## Probable E3 ubiquitin-protein ligase LUL2 (LUL2), Arabidopsis thaliana

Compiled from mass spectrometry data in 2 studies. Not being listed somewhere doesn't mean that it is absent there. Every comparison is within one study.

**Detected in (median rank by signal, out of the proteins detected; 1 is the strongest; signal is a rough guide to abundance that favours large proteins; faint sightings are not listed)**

embryo; rank 1000 of 1900 (1 study)

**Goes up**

nitrogen starvation vs control with nitrogen, in atg5 knockout, in Arabidopsis thaliana plants: quantified only in atg5 N starvation (n=4)
nitrogen starvation vs control with nitrogen, in atg8 nine-gene mutant, in Arabidopsis thaliana plants: 2.3-fold (n=4)